Chlorocebus sabaeus NEDD8-activating enzyme E1 regulatory subunit (NAE1)

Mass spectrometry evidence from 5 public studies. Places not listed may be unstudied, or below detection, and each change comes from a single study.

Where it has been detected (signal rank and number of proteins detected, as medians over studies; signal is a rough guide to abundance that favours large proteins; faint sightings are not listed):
- Vero E6 cells (Chlorocebus sabaeus with Severe acute respiratory syndrome coronavirus 2) | rank 1400 of 4300 (4 studies, 1100 to 1900)
- COS-7 cells | rank 1900 of 7900 (1 study)
- Vero E6 cells | rank 1800 of 5100 (2 studies, 1600 to 2000)